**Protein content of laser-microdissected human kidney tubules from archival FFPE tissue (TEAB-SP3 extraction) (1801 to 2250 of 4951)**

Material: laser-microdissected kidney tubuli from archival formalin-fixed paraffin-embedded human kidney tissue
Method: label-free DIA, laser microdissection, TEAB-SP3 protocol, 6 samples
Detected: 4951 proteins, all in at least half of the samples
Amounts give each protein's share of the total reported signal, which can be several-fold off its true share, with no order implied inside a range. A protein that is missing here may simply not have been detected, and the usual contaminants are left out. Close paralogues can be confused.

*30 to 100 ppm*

| Symbol | Protein |
| --- | --- |
| AAMDC | Mth938 domain-containing protein |
| ABCB10 | ATP-binding cassette sub-family B member 10, mitochondrial |
| ABCB8 | Mitochondrial potassium channel ATP-binding subunit |
| ABCD1 | ATP-binding cassette sub-family D member 1 |
| ABCF3 | ATP-binding cassette sub-family F member 3 |
| ACBD3 | Golgi resident protein GCP60 |
| ACE2 | Angiotensin-converting enzyme 2 |
| ACP1 | Low molecular weight phosphotyrosine protein phosphatase |
| ACP2 | Lysosomal acid phosphatase |
| ACSM5 | Acyl-coenzyme A synthetase ACSM5, mitochondrial |
| ACTR2 | Actin-related protein 2 |
| ADH1B | All-trans-retinol dehydrogenase [NAD(+)] ADH1B |
| ADSS1 | Adenylosuccinate synthetase isozyme 1 |
| AGA | N(4)-(beta-N-acetylglucosaminyl)-L-asparaginase |
| AGPAT3 | 1-acyl-sn-glycerol-3-phosphate acyltransferase gamma |
| AIP | AH receptor-interacting protein |
| ALDH1A2 | Retinal dehydrogenase 2 |
| ALDH8A1 | 2-aminomuconic semialdehyde dehydrogenase |
| ALDOC | Fructose-bisphosphate aldolase C |
| ALOX5AP | Arachidonate 5-lipoxygenase-activating protein |
| AMDHD1 | Probable imidazolonepropionase |
| AMDHD2 | N-acetylglucosamine-6-phosphate deacetylase |
| AMPD2 | AMP deaminase 2 |
| AMT | Aminomethyltransferase, mitochondrial |
| ANKFY1 | Rabankyrin-5 |
| AOC2 | Amine oxidase [copper-containing] 2 |
| AP1G1 | AP-1 complex subunit gamma-1 |
| AP1M1 | AP-1 complex subunit mu-1 |
| AP2A2 | AP-2 complex subunit alpha-2 |
| APIP | Methylthioribulose-1-phosphate dehydratase |
| APOC2 | Apolipoprotein C-II |
| ARF4 | ADP-ribosylation factor 4 |
| ARHGEF10L | Rho guanine nucleotide exchange factor 10-like protein |
| ARHGEF16 | Rho guanine nucleotide exchange factor 16 |
| ARHGEF17 | Rho guanine nucleotide exchange factor 17 |
| ARL2 | ADP-ribosylation factor-like protein 2 |
| ARL6IP5 | PRA1 family protein 3 |
| ARPC1B | Actin-related protein 2/3 complex subunit 1B |
| ARPIN | Arpin |
| ARVCF | Splicing regulator ARVCF |
| ASMTL | Probable bifunctional dTTP/UTP pyrophosphatase/methyltransferase protein |
| ASPH | Aspartyl/asparaginyl beta-hydroxylase |
| ASPSCR1 | Tether containing UBX domain for GLUT4 |
| ATG16L1 | Autophagy-related protein 16-1 |
| ATP5F1E | ATP synthase F(1) complex subunit epsilon, mitochondrial |
| ATP6V0A4 | V-type proton ATPase 116 kDa subunit a 4 |
| ATXN2L | Ataxin-2-like protein |
| BCAT2 | Branched-chain-amino-acid aminotransferase, mitochondrial |
| BCKDHB | 2-oxoisovalerate dehydrogenase subunit beta, mitochondrial |
| BCKDK | Branched-chain alpha-ketoacid dehydrogenase kinase |
| BCS1L | Mitochondrial chaperone BCS1 |
| BGN | Biglycan |
| BLTP3A | Bridge-like lipid transfer protein family member 3A |
| BOLA2 | BolA-like protein 2 |
| BSND | Barttin |
| BST1 | ADP-ribosyl cyclase/cyclic ADP-ribose hydrolase 2 |
| BST2 | Bone marrow stromal antigen 2 |
| C4BPA | C4b-binding protein alpha chain |
| C7 | Complement component C7 |
| C8G | Complement component C8 gamma chain |
| CADM4 | Cell adhesion molecule 4 |
| CALML4 | Calmodulin-like protein 4 |
| CALR | Calreticulin |
| CAPN5 | Calpain-5 |
| CARMIL1 | F-actin-uncapping protein LRRC16A |
| CASKIN2 | Caskin-2 |
| CAVIN2 | Caveolae-associated protein 2 |
| CCAR1 | Cell division cycle and apoptosis regulator protein 1 |
| CD2BP2 | CD2 antigen cytoplasmic tail-binding protein 2 |
| CDC42BPB | Serine/threonine-protein kinase MRCK beta |
| CDC73 | Parafibromin |
| CDH1 | Cadherin-1 |
| CDHR5 | Cadherin-related family member 5 |
| CELSR1 | Cadherin EGF LAG seven-pass G-type receptor 1 |
| CHMP4C | Charged multivesicular body protein 4c |
| CHTOP | Chromatin target of PRMT1 protein |
| CIAO3 | Cytosolic iron-sulfur assembly component 3 |
| CIAPIN1 | Anamorsin |
| CMAS | N-acylneuraminate cytidylyltransferase |
| CNN1 | Calponin-1 |
| CNOT1 | CCR4-NOT transcription complex subunit 1 |
| COA6 | Cytochrome c oxidase assembly factor 6 homolog |
| COL4A4 | Collagen alpha-4(IV) chain |
| COLGALT1 | Procollagen galactosyltransferase 1 |
| COPS8 | COP9 signalosome complex subunit 8 |
| COPZ1 | Coatomer subunit zeta-1 |
| CRKL | Crk-like protein |
| CST3 | Cystatin-C |
| CTSA | Lysosomal protective protein |
| CYFIP2 | Cytoplasmic FMR1-interacting protein 2 |
| CYP4F2 | Cytochrome P450 4F2 |
| DAB2IP | Disabled homolog 2-interacting protein |
| DARS2 | Aspartate--tRNA ligase, mitochondrial |
| DAZAP1 | DAZ-associated protein 1 |
| DCTN4 | Dynactin subunit 4 |
| DDO | D-aspartate oxidase |
| DDX6 | Probable ATP-dependent RNA helicase DDX6 |
| DENND1A | DENN domain-containing protein 1A |
| DHODH | Dihydroorotate dehydrogenase (quinone), mitochondrial |
| DHRS1 | Dehydrogenase/reductase SDR family member 1 |
| DHRS11 | Dehydrogenase/reductase SDR family member 11 |
| DHX30 | ATP-dependent RNA helicase DHX30 |
| DIO1 | Type I iodothyronine deiodinase |
| DIS3 | Exosome complex exonuclease RRP44 |
| DNAJA2 | DnaJ homolog subfamily A member 2 |
| DNAJB2 | DnaJ homolog subfamily B member 2 |
| DNAJC13 | DnaJ homolog subfamily C member 13 |
| DNAJC7 | DnaJ homolog subfamily C member 7 |
| DOCK1 | Dedicator of cytokinesis protein 1 |
| DOCK7 | Dedicator of cytokinesis protein 7 |
| DPCD | Protein DPCD |
| DTD1 | D-aminoacyl-tRNA deacylase 1 |
| DUSP23 | Dual specificity protein phosphatase 23 |
| DYNC1LI1 | Cytoplasmic dynein 1 light intermediate chain 1 |
| EDC4 | Enhancer of mRNA-decapping protein 4 |
| EDF1 | Endothelial differentiation-related factor 1 |
| EFHD2 | EF-hand domain-containing protein D2 |
| EFTUD2 | 116 kDa U5 small nuclear ribonucleoprotein component |
| EHD1 | EH domain-containing protein 1 |
| EIF2B4 | Translation initiation factor eIF2B subunit delta |
| EIF3D | Eukaryotic translation initiation factor 3 subunit D |
| EIF4E | Eukaryotic translation initiation factor 4E |
| EIF4G3 | Eukaryotic translation initiation factor 4 gamma 3 |
| ELP3 | Elongator complex protein 3 |
| EMC1 | ER membrane protein complex subunit 1 |
| EMC8 | ER membrane protein complex subunit 8 |
| EML3 | Echinoderm microtubule-associated protein-like 3 |
| ENSEMBL:ENSBTAP00000001528 | taurus) similar to intersectin long isoform 4 |
| ENTPD5 | Nucleoside diphosphate phosphatase ENTPD5 |
| ERAP1 | Endoplasmic reticulum aminopeptidase 1 |
| ERGIC1 | Endoplasmic reticulum-Golgi intermediate compartment protein 1 |
| ERO1A | ERO1-like protein alpha |
| ESYT1 | Extended synaptotagmin-1 |
| EXOC1 | Exocyst complex component 1 |
| EXOSC6 | Exosome complex component MTR3 |
| F13A1 | Coagulation factor XIII A chain |
| FAM136A | Protein FAM136A |
| FAM98B | Protein FAM98B |
| FASTKD5 | FAST kinase domain-containing protein 5, mitochondrial |
| FAT1 | Protocadherin Fat 1 |
| FBLIM1 | Filamin-binding LIM protein 1 |
| FGD4 | FYVE, RhoGEF and PH domain-containing protein 4 |
| FGGY | FGGY carbohydrate kinase domain-containing protein |
| FHL3 | Four and a half LIM domains protein 3 |
| FKBP15 | FK506-binding protein 15 |
| FOXRED1 | FAD-dependent oxidoreductase domain-containing protein 1 |
| GADD45GIP1 | Large ribosomal subunit protein mL64 |
| GALE | UDP-glucose 4-epimerase |
| GALNT11 | Polypeptide N-acetylgalactosaminyltransferase 11 |
| GAPVD1 | GTPase-activating protein and VPS9 domain-containing protein 1 |
| GARS1 | Glycine--tRNA ligase |
| GATB | Glutamyl-tRNA(Gln) amidotransferase subunit B, mitochondrial |
| GBA1 | Lysosomal acid glucosylceramidase |
| GC | Vitamin D-binding protein |
| GCHFR | GTP cyclohydrolase 1 feedback regulatory protein |
| GDPD3 | Lysophospholipase D GDPD3 |
| GIMAP4 | GTPase IMAP family member 4 |
| GIPC2 | PDZ domain-containing protein GIPC2 |
| GLB1 | Beta-galactosidase |
| GLIPR2 | Golgi-associated plant pathogenesis-related protein 1 |
| GLYCTK | Glycerate kinase |
| GMPS | GMP synthase [glutamine-hydrolyzing] |
| GNG7 | Guanine nucleotide-binding protein G(I)/G(S)/G(O) subunit gamma-7 |
| GOLGA3 | Golgin subfamily A member 3 |
| GOLGA4 | Golgin subfamily A member 4 |
| GPRC5C | G-protein coupled receptor family C group 5 member C |
| GRB10 | Growth factor receptor-bound protein 10 |
| GRN | Progranulin |
| GRPEL1 | GrpE protein homolog 1, mitochondrial |
| GSDMA | Gasdermin-A |
| GSPT1 | Eukaryotic peptide chain release factor GTP-binding subunit ERF3A |
| GSTM3 | Glutathione S-transferase Mu 3 |
| GTF2F2 | General transcription factor IIF subunit 2 |
| H1-1 | Histone H1.1 |
| H3-7 | Histone H3-7 |
| HABP4 | Intracellular hyaluronan-binding protein 4 |
| HARS2 | Histidine--tRNA ligase, mitochondrial |
| HAX1 | HCLS1-associated protein X-1 |
| HBG2 | Hemoglobin subunit gamma-2 |
| HDAC1 | Histone deacetylase 1 |
| HDAC6 | Protein deacetylase HDAC6 |
| HDHD5 | Haloacid dehalogenase-like hydrolase domain-containing 5 |
| HEBP2 | Heme-binding protein 2 |
| HGS | Hepatocyte growth factor-regulated tyrosine kinase substrate |
| HLA-B | HLA class I histocompatibility antigen, B alpha chain |
| HMGCS2 | Hydroxymethylglutaryl-CoA synthase, mitochondrial |
| HNRNPA0 | Heterogeneous nuclear ribonucleoprotein A0 |
| HOOK3 | Protein Hook homolog 3 |
| HRG | Histidine-rich glycoprotein |
| HSPB6 | Heat shock protein beta-6 |
| HSPH1 | Heat shock protein 105 kDa |
| ICAM1 | Intercellular adhesion molecule 1 |
| IGBP1 | Immunoglobulin-binding protein 1 |
| IGF2BP2 | Insulin-like growth factor 2 mRNA-binding protein 2 |
| IGHM | Immunoglobulin heavy constant mu |
| IGHV1-2 | Immunoglobulin heavy variable 1-2 |
| IGHV1-8 | Immunoglobulin heavy variable 1-8 |
| IGHV3-7 | Immunoglobulin heavy variable 3-7 |
| IGLV3-25 | Immunoglobulin lambda variable 3-25 |
| IGSF8 | Immunoglobulin superfamily member 8 |
| IK | Protein Red |
| ILKAP | Integrin-linked kinase-associated serine/threonine phosphatase 2C |
| ILVBL | 2-hydroxyacyl-CoA lyase 2 |
| INPPL1 | Phosphatidylinositol 3,4,5-trisphosphate 5-phosphatase 2 |
| ITGB3 | Integrin beta-3 |
| ITGB4 | Integrin beta-4 |
| KANK1 | KN motif and ankyrin repeat domain-containing protein 1 |
| KIAA1191 | Putative monooxygenase p33MONOX |
| KNG1 | Kininogen-1 |
| L1CAM | Neural cell adhesion molecule L1 |
| LARP1 | La-related protein 1 |
| LARP7 | La-related protein 7 |
| LCP1 | Plastin-2 |
| LSM8 | U6 snRNA-associated Sm-like protein LSm8 |
| LUC7L2 | Putative RNA-binding protein Luc7-like 2 |
| LUZP1 | Leucine zipper protein 1 |
| LYRM4 | LYR motif-containing protein 4 |
| MAGOHB | Protein mago nashi homolog 2 |
| MAN1A1 | Mannosyl-oligosaccharide 1,2-alpha-mannosidase IA |
| MAP2K3 | Dual specificity mitogen-activated protein kinase kinase 3 |
| MARS2 | Methionine--tRNA ligase, mitochondrial |
| MCEE | Methylmalonyl-CoA epimerase, mitochondrial |
| MDP1 | Magnesium-dependent phosphatase 1 |
| ME3 | NADP-dependent malic enzyme, mitochondrial |
| MECP2 | Methyl-CpG-binding protein 2 |
| MIA3 | Transport and Golgi organization protein 1 homolog |
| MLEC | Malectin |
| MLF2 | Myeloid leukemia factor 2 |
| MOCS3 | Adenylyltransferase and sulfurtransferase MOCS3 |
| MRPL1 | Large ribosomal subunit protein uL1m |
| MRPL13 | Large ribosomal subunit protein uL13m |
| MRPL38 | Large ribosomal subunit protein mL38 |
| MRPL52 | Large ribosomal subunit protein mL52 |
| MRPS18B | Small ribosomal subunit protein mS40 |
| MRPS26 | Small ribosomal subunit protein mS26 |
| MRPS27 | Small ribosomal subunit protein mS27 |
| MRPS7 | Small ribosomal subunit protein uS7m |
| MRPS9 | Small ribosomal subunit protein uS9m |
| MSRB2 | Methionine-R-sulfoxide reductase B2, mitochondrial |
| MT1G | Metallothionein-1G |
| MTA2 | Metastasis-associated protein MTA2 |
| MTAP | S-methyl-5'-thioadenosine phosphorylase |
| MTCH1 | Mitochondrial carrier homolog 1 |
| MTIF2 | Translation initiation factor IF-2, mitochondrial |
| MTMR9 | Myotubularin-related protein 9 |
| MTREX | Exosome RNA helicase MTR4 |
| NADK2 | NAD kinase 2, mitochondrial |
| NADSYN1 | Glutamine-dependent NAD(+) synthetase |
| NAGA | Alpha-N-acetylgalactosaminidase |
| NAGLU | Alpha-N-acetylglucosaminidase |
| NAPSA | Napsin-A |
| NAT8 | N-acetyltransferase 8 |
| NAXD | ATP-dependent (S)-NAD(P)H-hydrate dehydratase |
| NBAS | NBAS subunit of NRZ tethering complex |
| NCCRP1 | F-box only protein 50 |
| NCKAP1 | Nck-associated protein 1 |
| NDUFA8 | NADH dehydrogenase [ubiquinone] 1 alpha subcomplex subunit 8 |
| NDUFAF3 | NADH dehydrogenase [ubiquinone] 1 alpha subcomplex assembly factor 3 |
| NDUFB9 | NADH dehydrogenase [ubiquinone] 1 beta subcomplex subunit 9 |
| NDUFC2 | NADH dehydrogenase [ubiquinone] 1 subunit C2 |
| NECTIN2 | Nectin-2 |
| NEU1 | Sialidase-1 |
| NLRX1 | NLR family member X1 |
| NOP58 | Nucleolar protein 58 |
| NQO2 | Ribosyldihydronicotinamide dehydrogenase [quinone] |
| NTPCR | Cancer-related nucleoside-triphosphatase |
| NUDT5 | ADP-sugar pyrophosphatase |
| NUDT6 | Nucleoside diphosphate-linked moiety X motif 6 |
| NUP205 | Nuclear pore complex protein Nup205 |
| NUP98 | Nuclear pore complex protein Nup98-Nup96 |
| OGA | Protein O-GlcNAcase |
| OLFML3 | Olfactomedin-like protein 3 |
| OPTN | Optineurin |
| OSGEP | tRNA N6-adenosine threonylcarbamoyltransferase |
| PAFAH1B1 | Platelet-activating factor acetylhydrolase IB subunit beta |
| PAFAH1B2 | Platelet-activating factor acetylhydrolase IB subunit alpha2 |
| PAICS | Bifunctional phosphoribosylaminoimidazole carboxylase/phosphoribosylaminoimidazole succinocarboxamide synthetase |
| PAK2 | Serine/threonine-protein kinase PAK 2 |
| PANK4 | 4'-phosphopantetheine phosphatase |
| PCLO | Protein piccolo |
| PCM1 | Pericentriolar material 1 protein |
| PCP4 | Calmodulin regulator protein PCP4 |
| PDCD4 | Programmed cell death protein 4 |
| PDCD5 | Programmed cell death protein 5 |
| PDK2 | [Pyruvate dehydrogenase (acetyl-transferring)] kinase isozyme 2, mitochondrial |
| PDP1 | [Pyruvate dehydrogenase [acetyl-transferring]]-phosphatase 1, mitochondrial |
| PDXDC1 | Pyridoxal-dependent decarboxylase domain-containing protein 1 |
| PFDN2 | Prefoldin subunit 2 |
| PGP | Glycerol-3-phosphate phosphatase |
| PHLDB2 | Pleckstrin homology-like domain family B member 2 |
| PHYH | Phytanoyl-CoA dioxygenase, peroxisomal |
| PITRM1 | Presequence protease, mitochondrial |
| PLCD1 | 1-phosphatidylinositol 4,5-bisphosphate phosphodiesterase delta-1 |
| PLEKHG3 | Pleckstrin homology domain-containing family G member 3 |
| PLGRKT | Plasminogen receptor (KT) |
| PMM2 | Phosphomannomutase 2 |
| POF1B | Protein POF1B |
| POLR1C | DNA-directed RNA polymerases I and III subunit RPAC1 |
| POLR2A | DNA-directed RNA polymerase II subunit RPB1 |
| POTEI | POTE ankyrin domain family member I |
| PPA2 | Inorganic pyrophosphatase 2, mitochondrial |
| PPM1G | Protein phosphatase 1G |
| PRDX4 | Peroxiredoxin-4 |
| PRKAA2 | 5'-AMP-activated protein kinase catalytic subunit alpha-2 |
| PRPF4 | U4/U6 small nuclear ribonucleoprotein Prp4 |
| PRPF40A | Pre-mRNA-processing factor 40 homolog A |
| PRPSAP2 | Phosphoribosyl pyrophosphate synthase-associated protein 2 |
| PRUNE2 | Protein prune homolog 2 |
| PSAP | Prosaposin |
| PSMB1 | Proteasome subunit beta type-1 |
| PSMC3 | 26S proteasome regulatory subunit 6A |
| PSMD13 | 26S proteasome non-ATPase regulatory subunit 13 |
| PSMD4 | 26S proteasome non-ATPase regulatory subunit 4 |
| PSME1 | Proteasome activator complex subunit 1 |
| PTK7 | Inactive tyrosine-protein kinase 7 |
| PTPA | Serine/threonine-protein phosphatase 2A activator |
| PTPMT1 | Phosphatidylglycerophosphatase and protein-tyrosine phosphatase 1 |
| PTPN6 | Tyrosine-protein phosphatase non-receptor type 6 |
| PTPRF | Receptor-type tyrosine-protein phosphatase F |
| PUF60 | Poly(U)-binding-splicing factor PUF60 |
| PXN | Paxillin |
| QRSL1 | Glutamyl-tRNA(Gln) amidotransferase subunit A, mitochondrial |
| QTRT1 | Queuine tRNA-ribosyltransferase catalytic subunit 1 |
| RAB11FIP3 | Rab11 family-interacting protein 3 |
| RABIF | Guanine nucleotide exchange factor MSS4 |
| RAI14 | Ankycorbin |
| RALGAPB | Ral GTPase-activating protein subunit beta |
| RANGAP1 | Ran GTPase-activating protein 1 |
| RBM4 | RNA-binding protein 4 |
| RCC1 | Regulator of chromosome condensation |
| RCC2 | Protein RCC2 |
| RDH14 | Retinol dehydrogenase 14 |
| REEP5 | Receptor expression-enhancing protein 5 |
| RELA | Transcription factor p65 |
| REPS1 | RalBP1-associated Eps domain-containing protein 1 |
| RNASE2 | Non-secretory ribonuclease |
| RNF213 | E3 ubiquitin-protein ligase RNF213 |
| ROCK2 | Rho-associated protein kinase 2 |
| RPA1 | Replication protein A 70 kDa DNA-binding subunit |
| RPL18A | Large ribosomal subunit protein eL20 |
| RPL27 | Large ribosomal subunit protein eL27 |
| RPL30 | Large ribosomal subunit protein eL30 |
| RPS12 | Small ribosomal subunit protein eS12 |
| RPS15A | Small ribosomal subunit protein uS8 |
| RPS26 | Small ribosomal subunit protein eS26 |
| RRAGA | Ras-related GTP-binding protein A |
| RTKN | Rhotekin |
| SAP18 | Histone deacetylase complex subunit SAP18 |
| SART1 | U4/U6.U5 tri-snRNP-associated protein 1 |
| SAT2 | Thialysine N-epsilon-acetyltransferase |
| SCAMP3 | Secretory carrier-associated membrane protein 3 |
| SCO2 | Protein SCO2 homolog, mitochondrial |
| SCRN1 | Secernin-1 |
| SEC13 | Protein SEC13 homolog |
| SEC24A | Protein transport protein Sec24A |
| SEPSECS | O-phosphoseryl-tRNA(Sec) selenium transferase |
| SEPTIN8 | Septin-8 |
| SETD3 | Actin-histidine N-methyltransferase |
| SF1 | Splicing factor 1 |
| SF3A1 | Splicing factor 3A subunit 1 |
| SF3B6 | Splicing factor 3B subunit 6 |
| SFXN5 | Sideroflexin-5 |
| SGSH | N-sulphoglucosamine sulphohydrolase |
| SH3TC1 | SH3 domain and tetratricopeptide repeat-containing protein 1 |
| SHTN1 | Shootin-1 |
| SIGIRR | Single Ig IL-1-related receptor |
| SIRT5 | NAD-dependent protein deacylase sirtuin-5, mitochondrial |
| SLC12A7 | Solute carrier family 12 member 7 |
| SLC13A3 | Na(+)/dicarboxylate cotransporter 3 |
| SLC26A1 | Sulfate anion transporter 1 |
| SLC2A2 | Solute carrier family 2, facilitated glucose transporter member 2 |
| SLC37A4 | Glucose-6-phosphate exchanger SLC37A4 |
| SLC5A10 | Sodium/mannose cotransporter SLC5A10 |
| SLC8A1 | Sodium/calcium exchanger 1 |
| SLTM | SAFB-like transcription modulator |
| SMARCA2 | SWI/SNF-related matrix-associated actin-dependent regulator of chromatin subfamily A member 2 |
| SMARCA5 | SWI/SNF-related matrix-associated actin-dependent regulator of chromatin subfamily A member 5 |
| SMS | Spermine synthase |
| SMU1 | WD40 repeat-containing protein SMU1 |
| SNAP23 | Synaptosomal-associated protein 23 |
| SNRPB/SNRPN | Small nuclear ribonucleoprotein-associated proteins B and B' |
| SNTB1 | Beta-1-syntrophin |
| SNX18 | Sorting nexin-18 |
| SNX29 | Sorting nexin-29 |
| SNX6 | Sorting nexin-6 |
| SON | Protein SON |
| SORL1 | Sortilin-related receptor |
| SPG7 | Mitochondrial inner membrane m-AAA protease component paraplegin |
| SPON1 | Spondin-1 |
| SPTA1 | Spectrin alpha chain, erythrocytic 1 |
| SPTB | Spectrin beta chain, erythrocytic |
| SPTLC1 | Serine palmitoyltransferase 1 |
| SRP54 | Signal recognition particle subunit SRP54 |
| SRP9 | Signal recognition particle 9 kDa protein |
| STRN3 | Striatin-3 |
| SUGCT | Succinyl-CoA:glutarate CoA-transferase |
| SUN1 | SUN domain-containing protein 1 |
| SUN2 | SUN domain-containing protein 2 |
| SUPT16H | FACT complex subunit SPT16 |
| SYNPO2 | Synaptopodin-2 |
| TBC1D9B | TBC1 domain family member 9B |
| TBRG4 | FAST kinase domain-containing protein 4 |
| TCOF1 | Treacle protein |
| THOP1 | Thimet oligopeptidase |
| TIMM44 | Mitochondrial import inner membrane translocase subunit TIM44 |
| TIMM8A | Mitochondrial import inner membrane translocase subunit Tim8 A |
| TJP3 | Tight junction protein ZO-3 |
| TM9SF4 | Transmembrane 9 superfamily member 4 |
| TMA7 | Translation machinery-associated protein 7 |
| TMEM30A | Cell cycle control protein 50A |
| TNS2 | Tensin-2 |
| TOLLIP | Toll-interacting protein |
| TOMM34 | Mitochondrial import receptor subunit TOM34 |
| TOP1 | DNA topoisomerase 1 |
| TP53I3 | Quinone oxidoreductase PIG3 |
| TPD52L2 | Tumor protein D54 |
| TPMT | Thiopurine S-methyltransferase |
| TPP2 | Tripeptidyl-peptidase 2 |
| TPRN | Taperin |
| TRAPPC13 | Trafficking protein particle complex subunit 13 |
| TRAPPC6B | Trafficking protein particle complex subunit 6B |
| TRIM2 | Tripartite motif-containing protein 2 |
| TRIM56 | E3 ubiquitin-protein ligase TRIM56 |
| UBE2K | Ubiquitin-conjugating enzyme E2 K |
| UBL4A | Ubiquitin-like protein 4A |
| UBTF | Nucleolar transcription factor 1 |
| UBXN1 | UBX domain-containing protein 1 |
| UBXN6 | UBX domain-containing protein 6 |
| UCHL5 | Ubiquitin carboxyl-terminal hydrolase isozyme L5 |
| UFC1 | Ubiquitin-fold modifier-conjugating enzyme 1 |
| UFD1 | Ubiquitin recognition factor in ER-associated degradation protein 1 |
| UGT1A6 | UDP-glucuronosyltransferase 1A6 |
| USH1C | Harmonin |
| USP15 | Ubiquitin carboxyl-terminal hydrolase 15 |
| USP7 | Ubiquitin carboxyl-terminal hydrolase 7 |
| VASN | Vasorin |
| VDAC3 | Non-selective voltage-gated ion channel VDAC3 |
| VPS13C | Intermembrane lipid transfer protein VPS13C |
| VPS26C | Vacuolar protein sorting-associated protein 26C |
| VPS35L | VPS35 endosomal protein-sorting factor-like |
| VPS4B | Vacuolar protein sorting-associated protein 4B |
| VPS52 | Vacuolar protein sorting-associated protein 52 homolog |
| VTI1B | Vesicle transport through interaction with t-SNAREs homolog 1B |
| VWA1 | von Willebrand factor A domain-containing protein 1 |
| VWF | von Willebrand factor |
| WBP11 | WW domain-binding protein 11 |
| WDR13 | WD repeat-containing protein 13 |
| WFS1 | Wolframin |
| WIPF2 | WAS/WASL-interacting protein family member 2 |
| ZC3H11A | Zinc finger CCCH domain-containing protein 11A |